== LHCB4.3 (Chlorophyll a-b binding protein CP29.3, chloroplastic) in Arabidopsis thaliana ==

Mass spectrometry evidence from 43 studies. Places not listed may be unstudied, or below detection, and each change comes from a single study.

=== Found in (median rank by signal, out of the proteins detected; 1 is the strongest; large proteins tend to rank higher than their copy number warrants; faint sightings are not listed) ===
- rosette — no. 730 of 4600 (2 studies, 460 to 1000)
- seedling (Arabidopsis thaliana with Actinacidiphila bryophytorum) — no. 610 of 2400 (1 study)
- seedling (Arabidopsis thaliana with Actinacidiphila cocklensis) — no. 650 of 2400 (1 study)
- leaf — no. 750 of 2600 (8 studies, middle half 500 to 990)
- shoot — no. 1000 of 4400 (5 studies, 920 to 1800)
- whole plant — no. 1300 of 4500 (4 studies, 510 to 2000)
- seedling — no. 1400 of 4500 (10 studies, middle half 680 to 2400)
- leaf epidermis (Arabidopsis thaliana with Fusarium graminearum) — no. 1900 of 3600 (1 study)
- leaf epidermis — no. 2000 of 3700 (1 study)

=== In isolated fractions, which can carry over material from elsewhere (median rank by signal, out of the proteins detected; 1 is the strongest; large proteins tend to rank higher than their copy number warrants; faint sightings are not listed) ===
- shoot, thylakoids — no. 70 of 2600 (1 study)
- leaf, membranes — no. 110 of 1500 (1 study)
- chloroplasts — no. 230 of 3700 (1 study)
- leaf, thylakoid BN-PAGE band 2 — no. 80 of 440 (1 study)
- leaf, thylakoid membranes — no. 130 of 1100 (3 studies, 110 to 160)
- leaf, thylakoid BN-PAGE band 3 — no. 83 of 380 (1 study)
- leaf, thylakoid BN-PAGE band 1 — no. 120 of 460 (1 study)
- inflorescence, nuclei-enriched extract — no. 650 of 3200 (1 study)
- root, plasma membrane — no. 1400 of 4800 (1 study)

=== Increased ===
- rosettes of Arabidopsis thaliana Col-0 plants grown in 12 h light/12 h dark | lhy cca1 mutant vs wild type, both at 90 min twilight | 1.9-fold (n=4)
- whole seedlings of Arabidopsis thaliana Col-0 grown 3 days in the dark | 48 h white light vs 0 h (etiolated) | 6.2-fold (n=3)
- whole seedlings of Arabidopsis thaliana Col-0 grown 3 days in the dark | 72 h white light vs 0 h (etiolated) | 8.2-fold (n=3)
- whole seedlings of Arabidopsis thaliana Col-0 grown 3 days in the dark | 96 h white light vs 0 h (etiolated) | 5.4-fold (n=3)
- Arabidopsis thaliana cell suspension cultures | light-grown vs dark-grown | quantified only in light (n=4)

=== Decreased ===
- rosettes of Arabidopsis thaliana Col-0 plants grown in 12 h light/12 h dark | 90 min twilight vs 0 min twilight in wild type | 1.6-fold (n=4)
- seedlings of Arabidopsis thaliana Col-0 | clpc1 mutant vs wild type | 1.7-fold (n=3)
- seedlings of Arabidopsis thaliana Col-0 | 150 mM NaCl for 2 days vs untreated, in Col-0 | 4.2-fold (n=3)
- axenic Arabidopsis thaliana seedlings grown in vitro for 24 days | chs5 mutant vs Col-0 wild type, both mock-inoculated | 1.7-fold (n=3)
- 6-day-old Arabidopsis thaliana Col-0 seedlings | lincomycin vs untreated, in Col-0 | quantified only in Col-0 control (n=3)
- 6-day-old Arabidopsis thaliana gun1-102 mutant seedlings | lincomycin vs untreated, in gun1-102 mutant | quantified only in gun1 control (n=3)
- whole Arabidopsis thaliana plants | var1-1 mutant vs wild type, under cold stress at 12 °C | quantified only in WT cold (n=3)
- Arabidopsis thaliana Col-0 plants | nitrogen starvation vs control with nitrogen | 2.9-fold (n=4)

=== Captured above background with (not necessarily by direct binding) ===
- GFP-trap pull-downs from rosette leaves of Arabidopsis thaliana 6 h after Pf0-1 avrRps4 infiltration | YFP-PAD4 pull-down vs YFP alone | 2.1-fold (n=4)
- GFP-trap pull-downs from rosette leaves of Arabidopsis thaliana 6 h after Pf0-1 avrRps4 infiltration | SAG101-YFP pull-down vs YFP alone | 2.9-fold (n=4)
- anti-GFP pull-downs from 3-week-old Arabidopsis thaliana plants | AtMC3-GFP pull-down vs wild-type (no GFP) pull-down, both well-watered | 5.4-fold (n=4)